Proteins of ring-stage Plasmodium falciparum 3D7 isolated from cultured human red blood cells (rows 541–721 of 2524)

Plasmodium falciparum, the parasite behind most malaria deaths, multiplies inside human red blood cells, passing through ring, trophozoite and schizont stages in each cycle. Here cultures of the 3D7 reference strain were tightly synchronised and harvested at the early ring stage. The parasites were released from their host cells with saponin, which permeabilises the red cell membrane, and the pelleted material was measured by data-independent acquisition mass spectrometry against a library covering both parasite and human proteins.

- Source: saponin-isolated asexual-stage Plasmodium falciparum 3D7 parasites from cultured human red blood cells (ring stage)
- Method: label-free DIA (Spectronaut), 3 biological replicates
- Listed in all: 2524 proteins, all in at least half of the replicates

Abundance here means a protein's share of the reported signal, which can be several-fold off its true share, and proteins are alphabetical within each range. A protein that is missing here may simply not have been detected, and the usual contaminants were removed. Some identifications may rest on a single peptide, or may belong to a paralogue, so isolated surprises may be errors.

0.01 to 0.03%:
Gene	Description	Organism
APEH	Acylamino-acid-releasing enzyme	Homo sapiens
APRT	Adenine phosphoribosyltransferase	Homo sapiens
ATP5F1A	ATP synthase F(1) complex subunit alpha, mitochondrial	Homo sapiens
CCT4	T-complex protein 1 subunit delta	Homo sapiens
CD58	Lymphocyte function-associated antigen 3	Homo sapiens
CISD2	CDGSH iron-sulfur domain-containing protein 2	Homo sapiens
CLTC	Clathrin heavy chain 1	Homo sapiens
CMPK1	UMP-CMP kinase	Homo sapiens
EIF2S1	Eukaryotic translation initiation factor 2 subunit 1	Homo sapiens
EIF4B	Eukaryotic translation initiation factor 4B	Homo sapiens
ERMAP	Erythroid membrane-associated protein	Homo sapiens
GNAS	Guanine nucleotide-binding protein G(s) subunit alpha isoforms short	Homo sapiens
KPNB1	Importin subunit beta-1	Homo sapiens
NCEH1	Neutral cholesterol ester hydrolase 1	Homo sapiens
PAFAH1B3	Platelet-activating factor acetylhydrolase IB subunit alpha1	Homo sapiens
PF3D7_0102500	erythrocyte binding antigen-181	Plasmodium falciparum
PF3D7_0202400	translation-enhancing factor	Plasmodium falciparum
PF3D7_0204100	Sel1 repeat-containing protein, putative	Plasmodium falciparum
PF3D7_0204700	hexose transporter	Plasmodium falciparum
PF3D7_0217100	ATP synthase subunit alpha, mitochondrial	Plasmodium falciparum
PF3D7_0219600	replication factor C subunit 1, putative	Plasmodium falciparum
PF3D7_0309500	asparagine synthetase	Plasmodium falciparum
PF3D7_0310800	conserved Plasmodium protein, unknown function	Plasmodium falciparum
PF3D7_0317000	proteasome subunit alpha type-3, putative	Plasmodium falciparum
PF3D7_0320800	ATP-dependent RNA helicase DDX6	Plasmodium falciparum
PF3D7_0321400	protein kinase, putative	Plasmodium falciparum
PF3D7_0407800	conserved Plasmodium protein, unknown function	Plasmodium falciparum
PF3D7_0416400	histone acetyltransferase, putative	Plasmodium falciparum
PF3D7_0417200	bifunctional dihydrofolate reductase-thymidylate synthase	Plasmodium falciparum
PF3D7_0420600	conserved Plasmodium protein, unknown function	Plasmodium falciparum
PF3D7_0503400	actin-depolymerizing factor 1	Plasmodium falciparum
PF3D7_0508800	single-stranded DNA-binding protein	Plasmodium falciparum
PF3D7_0513100	conserved protein, unknown function	Plasmodium falciparum
PF3D7_0516200	40S ribosomal protein S11	Plasmodium falciparum
PF3D7_0516900	60S ribosomal protein L2	Plasmodium falciparum
PF3D7_0525100	acyl-CoA synthetase	Plasmodium falciparum
PF3D7_0608700	T-complex protein 1 subunit zeta	Plasmodium falciparum
PF3D7_0617300	conserved Plasmodium protein, unknown function	Plasmodium falciparum
PF3D7_0624200	conserved Plasmodium protein, unknown function	Plasmodium falciparum
PF3D7_0626000	conserved Plasmodium protein, unknown function	Plasmodium falciparum
PF3D7_0702400	small exported membrane protein 1	Plasmodium falciparum
PF3D7_0702500	Plasmodium exported protein, unknown function	Plasmodium falciparum
PF3D7_0707300	rhoptry-associated membrane antigen	Plasmodium falciparum
PF3D7_0719600	60S ribosomal protein L11a, putative	Plasmodium falciparum
PF3D7_0721600	40S ribosomal protein S5, putative	Plasmodium falciparum
PF3D7_0810000	acyl-CoA binding protein, putative	Plasmodium falciparum
PF3D7_0811300	CCR4-associated factor 1	Plasmodium falciparum
PF3D7_0822300	small nuclear ribonucleoprotein G, putative	Plasmodium falciparum
PF3D7_0822900	conserved Plasmodium protein, unknown function	Plasmodium falciparum
PF3D7_0829300	U6 snRNA-associated Sm-like protein LSm8, putative	Plasmodium falciparum
PF3D7_0830400	CRA domain-containing protein, putative	Plasmodium falciparum
PF3D7_0903200	ras-related protein RAB7	Plasmodium falciparum
PF3D7_0903700	alpha tubulin 1	Plasmodium falciparum
PF3D7_0904900	copper-transporting ATPase	Plasmodium falciparum
PF3D7_0914200	phospholipid or glycerol acyltransferase, putative	Plasmodium falciparum
PF3D7_0934500	V-type proton ATPase subunit E, putative	Plasmodium falciparum
PF3D7_1019900	autophagy-related protein 8	Plasmodium falciparum
PF3D7_1104100	syntaxin, Qa-SNARE family	Plasmodium falciparum
PF3D7_1105600	translocon component PTEX88	Plasmodium falciparum
PF3D7_1116700	dipeptidyl aminopeptidase 1	Plasmodium falciparum
PF3D7_1118300	insulinase, putative	Plasmodium falciparum
PF3D7_1121100	conserved protein, unknown function	Plasmodium falciparum
PF3D7_1134800	coatomer subunit delta	Plasmodium falciparum
PF3D7_1201000	Plasmodium exported protein (PHISTb), unknown function	Plasmodium falciparum
PF3D7_1211400	heat shock protein DNAJ homologue Pfj4	Plasmodium falciparum
PF3D7_1216200	glycerol-3-phosphate dehydrogenase	Plasmodium falciparum
PF3D7_1224000	GTP cyclohydrolase 1	Plasmodium falciparum
PF3D7_1225800	ubiquitin-activating enzyme E1	Plasmodium falciparum
PF3D7_1230700	protein transport protein SEC13	Plasmodium falciparum
PF3D7_1245800	epsin-like protein, putative	Plasmodium falciparum
PF3D7_1304900	DNA-directed RNA polymerase II subunit RPB11, putative	Plasmodium falciparum
PF3D7_1308300	40S ribosomal protein S27	Plasmodium falciparum
PF3D7_1311500	26S protease regulatory subunit 7, putative	Plasmodium falciparum
PF3D7_1332000	syntaxin, Qa-SNARE family	Plasmodium falciparum
PF3D7_1332900	isoleucine--tRNA ligase, putative	Plasmodium falciparum
PF3D7_1334500	MSP7-like protein	Plasmodium falciparum
PF3D7_1340600	RNA lariat debranching enzyme, putative	Plasmodium falciparum
PF3D7_1346300	DNA/RNA-binding protein Alba 2	Plasmodium falciparum
PF3D7_1350200	small nuclear ribonucleoprotein E, putative	Plasmodium falciparum
PF3D7_1360200	ER membrane protein complex subunit 3, putative	Plasmodium falciparum
PF3D7_1360900	RNA-binding protein, putative	Plasmodium falciparum
PF3D7_1364100	6-cysteine protein	Plasmodium falciparum
PF3D7_1401600	Plasmodium exported protein (PHISTb), unknown function	Plasmodium falciparum
PF3D7_1410700	conserved protein, unknown function	Plasmodium falciparum
PF3D7_1426900	cytochrome b-c1 complex subunit 6, putative	Plasmodium falciparum
PF3D7_1429800	coatomer subunit beta, putative	Plasmodium falciparum
PF3D7_1437700	succinyl-CoA ligase, putative	Plasmodium falciparum
PF3D7_1456800	V-type H(+)-translocating pyrophosphatase, putative	Plasmodium falciparum
PF3D7_1466400	AP2 domain transcription factor AP2-EXP	Plasmodium falciparum
PF3D7_1473700	nucleoporin NUP116/NSP116, putative	Plasmodium falciparum
PF3D7_1474600	vacuole membrane protein 1, putative	Plasmodium falciparum
PKLR	Pyruvate kinase PKLR	Homo sapiens
PSMC2	26S proteasome regulatory subunit 7	Homo sapiens
RAB8A	Ras-related protein Rab-8A	Homo sapiens
SEC22B	Vesicle-trafficking protein SEC22b	Homo sapiens
STX7	Syntaxin-7	Homo sapiens
TMBIM1	Protein lifeguard 3	Homo sapiens

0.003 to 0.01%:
Gene name	Protein	Organism
BTN3A3/BTN3A2	Butyrophilin subfamily 3 member A3	Homo sapiens
CCT3	T-complex protein 1 subunit gamma	Homo sapiens
CSNK1A1	Casein kinase I isoform alpha	Homo sapiens
OXSR1	Serine/threonine-protein kinase OSR1	Homo sapiens
PA2G4	Proliferation-associated protein 2G4	Homo sapiens
PF3D7_0213100	protein SIS1	Plasmodium falciparum
PF3D7_0214000	T-complex protein 1 subunit theta	Plasmodium falciparum
PF3D7_0303200	HAD superfamily protein, putative	Plasmodium falciparum
PF3D7_0303300	DNA-directed RNA polymerases I, II, and III subunit RPABC2, putative	Plasmodium falciparum
PF3D7_0303700	lipoamide acyltransferase component of branched-chain alpha-keto acid dehydrogenase complex	Plasmodium falciparum
PF3D7_0304400	60S ribosomal protein L44	Plasmodium falciparum
PF3D7_0306400	FAD-dependent glycerol-3-phosphate dehydrogenase, putative	Plasmodium falciparum
PF3D7_0413500	phosphoglucomutase-2	Plasmodium falciparum
PF3D7_0414900	armadillo-domain containing rhoptry protein	Plasmodium falciparum
PF3D7_0419600	ran-specific GTPase-activating protein 1, putative	Plasmodium falciparum
PF3D7_0422500	pre-mRNA-splicing helicase BRR2, putative	Plasmodium falciparum
PF3D7_0504600	2-oxoisovalerate dehydrogenase subunit beta, mitochondrial, putative	Plasmodium falciparum
PF3D7_0517700	eukaryotic translation initiation factor 3 subunit B, putative	Plasmodium falciparum
PF3D7_0518300	proteasome subunit beta type-1, putative	Plasmodium falciparum
PF3D7_0604500	conserved Plasmodium protein, unknown function	Plasmodium falciparum
PF3D7_0607000	translation initiation factor IF-2, putative	Plasmodium falciparum
PF3D7_0611600	basal complex transmembrane protein 1	Plasmodium falciparum
PF3D7_0628200	eukaryotic translation initiation factor 2-alpha kinase	Plasmodium falciparum
PF3D7_0703500	erythrocyte membrane-associated antigen	Plasmodium falciparum
PF3D7_0705700	40S ribosomal protein S29, putative	Plasmodium falciparum
PF3D7_0711500	regulator of chromosome condensation, putative	Plasmodium falciparum
PF3D7_0722200	rhoptry-associated leucine zipper-like protein 1	Plasmodium falciparum
PF3D7_0722400	Obg-like ATPase 1, putative	Plasmodium falciparum
PF3D7_0804800	peptidyl-prolyl cis-trans isomerase	Plasmodium falciparum
PF3D7_0807800	26S proteasome regulatory subunit RPN10, putative	Plasmodium falciparum
PF3D7_0807900	tyrosine--tRNA ligase	Plasmodium falciparum
PF3D7_0823800	DnaJ protein, putative	Plasmodium falciparum
PF3D7_0904700	bacterial histone-like protein	Plasmodium falciparum
PF3D7_0904800	replication protein A1, small fragment	Plasmodium falciparum
PF3D7_0910100	exportin-7, putative	Plasmodium falciparum
PF3D7_0924700	splicing factor 3A subunit 3, putative	Plasmodium falciparum
PF3D7_0927800	cytochrome c oxidase subunit 5B, putative	Plasmodium falciparum
PF3D7_1004300	E3 ubiquitin-protein ligase, putative	Plasmodium falciparum
PF3D7_1010700	dolichyl-phosphate-mannose--protein mannosyltransferase, putative	Plasmodium falciparum
PF3D7_1013300	conserved Plasmodium protein, unknown function	Plasmodium falciparum
PF3D7_1020900	ADP-ribosylation factor	Plasmodium falciparum
PF3D7_1022900	CDGSH iron-sulfur domain-containing protein, putative	Plasmodium falciparum
PF3D7_1023900	chromodomain-helicase-DNA-binding protein 1 homolog, putative	Plasmodium falciparum
PF3D7_1025000	EF-hand calcium-binding domain-containing protein, putative	Plasmodium falciparum
PF3D7_1033600	pre-mRNA-splicing factor CEF1, putative	Plasmodium falciparum
PF3D7_1036900	conserved Plasmodium protein, unknown function	Plasmodium falciparum
PF3D7_1115800	conserved Plasmodium protein, unknown function	Plasmodium falciparum
PF3D7_1118500	nucleolar protein 56, putative	Plasmodium falciparum
PF3D7_1137300	CLPTM1 domain-containing protein, putative	Plasmodium falciparum
PF3D7_1144600	transcription initiation factor IIF subunit beta, putative	Plasmodium falciparum
PF3D7_1215000	thioredoxin peroxidase 2	Plasmodium falciparum
PF3D7_1220900	heterochromatin protein 1	Plasmodium falciparum
PF3D7_1223400	phospholipid-transporting ATPase, putative	Plasmodium falciparum
PF3D7_1237500	conserved Plasmodium protein, unknown function	Plasmodium falciparum
PF3D7_1238600	sphingomyelin phosphodiesterase	Plasmodium falciparum
PF3D7_1244600	ADP-ribosylation factor GTPase-activating protein	Plasmodium falciparum
PF3D7_1247400	peptidyl-prolyl cis-trans isomerase FKBP35	Plasmodium falciparum
PF3D7_1302100	gamete antigen 27/25	Plasmodium falciparum
PF3D7_1304100	DNA ligase I	Plasmodium falciparum
PF3D7_1312900	eukaryotic translation initation factor 4 gamma	Plasmodium falciparum
PF3D7_1320000	golgi protein 1	Plasmodium falciparum
PF3D7_1324700	SNARE protein, putative	Plasmodium falciparum
PF3D7_1328300	conserved protein, unknown function	Plasmodium falciparum
PF3D7_1331700	glutamine--tRNA ligase, putative	Plasmodium falciparum
PF3D7_1334800	MSP7-like protein	Plasmodium falciparum
PF3D7_1340900	sodium-dependent phosphate transporter	Plasmodium falciparum
PF3D7_1342100	aconitate hydratase	Plasmodium falciparum
PF3D7_1345100	thioredoxin 2	Plasmodium falciparum
PF3D7_1353900	proteasome subunit alpha type-7, putative	Plasmodium falciparum
PF3D7_1355800	splicing factor 3B subunit 5, putative	Plasmodium falciparum
PF3D7_1356200	mitochondrial import inner membrane translocase subunit TIM23, putative	Plasmodium falciparum
PF3D7_1357800	T-complex protein 1 subunit delta	Plasmodium falciparum
PF3D7_1362000	cytochrome c oxidase subunit ApiCOX24, putative	Plasmodium falciparum
PF3D7_1362300	transmembrane and coiled-coil domain-containing protein 1, putative	Plasmodium falciparum
PF3D7_1409400	conserved protein, unknown function	Plasmodium falciparum
PF3D7_1414300	60S ribosomal protein L10, putative	Plasmodium falciparum
PF3D7_1419700	conserved Plasmodium protein, unknown function	Plasmodium falciparum
PF3D7_1434300	Hsp70/Hsp90 organizing protein	Plasmodium falciparum
PF3D7_1435400	ER membrane protein complex subunit 4, putative	Plasmodium falciparum
PF3D7_1457000	signal peptide peptidase	Plasmodium falciparum
PGD	6-phosphogluconate dehydrogenase, decarboxylating	Homo sapiens
PSMC4	26S proteasome regulatory subunit 6B	Homo sapiens
TGM2	Protein-glutamine gamma-glutamyltransferase 2	Homo sapiens
UBE2O	(E3-independent) E2 ubiquitin-conjugating enzyme	Homo sapiens